Title: DGKK – Diacylglycerol kinase kappa, Homo sapiens

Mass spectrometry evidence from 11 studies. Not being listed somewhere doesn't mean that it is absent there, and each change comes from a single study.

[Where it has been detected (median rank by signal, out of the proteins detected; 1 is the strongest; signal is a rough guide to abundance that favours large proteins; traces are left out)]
  HepG2 cells  rank 3400 of 8200 (5 studies, 2000 to 5100)
  Huh7 cells  rank 7200 of 11000 (1 study)
  1321N1 cells  rank 7200 of 11000 (1 study)

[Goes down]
  1 mM FAC vs untreated, in human Huh7 hepatoma cells: 2.4-fold (n=4)
  10 mM FAC vs untreated, in human Huh7 hepatoma cells: 2.5-fold (n=4)
  1 mM FAC with copper vs untreated, in human Huh7 hepatoma cells: 1.9-fold (n=4)
  10 mM FAC with copper vs untreated, in human Huh7 hepatoma cells: 3.4-fold (n=4)
  day 1 vs day 0 of neuronal differentiation, in H9 human embryonic stem cells differentiating into induced neurons by NGN2 induction: 1.7-fold (n=2)
  day 2 vs day 0 of neuronal differentiation, in H9 human embryonic stem cells differentiating into induced neurons by NGN2 induction: 3.1-fold (n=2)
  day 4 vs day 0 of neuronal differentiation, in H9 human embryonic stem cells differentiating into induced neurons by NGN2 induction: 4.9-fold (n=2)
  day 6 vs day 0 of neuronal differentiation, in H9 human embryonic stem cells differentiating into induced neurons by NGN2 induction: 7.2-fold (n=2); this study has 3 more such comparisons
  iPSC 201B7 vs parental dermal fibroblasts, in human induced pluripotent stem cells 201B7 vs human dermal fibroblasts HDF1388 in culture: 12-fold (n=3)
  100 mM ethanol for 48 h vs untreated, in human VL-17A cells (HepG2 derivative overexpressing alcohol dehydrogenase and CYP2E1): 2.6-fold (n=5)

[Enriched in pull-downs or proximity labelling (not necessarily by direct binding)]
  wild-type envelope pull-down vs control pull-down, in anti-FLAG pull-downs from human Huh7 cells expressing FLAG-tagged dengue virus envelope protein: quantified only in Huh7 WT E (n=3)